# NECAP endocytosis associated 2 (NECAP2), Equus caballus

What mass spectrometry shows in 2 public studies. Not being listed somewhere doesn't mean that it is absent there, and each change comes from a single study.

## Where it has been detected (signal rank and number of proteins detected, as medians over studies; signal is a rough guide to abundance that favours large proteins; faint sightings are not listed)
• superficial digital flexor tendon | rank 2100 of 4600 (1 study)
• common digital extensor tendon | rank 2100 of 3800 (1 study)
• articular cartilage | rank 2000 of 3000 (1 study)
• deep digital flexor tendon | rank 2300 of 3900 (1 study)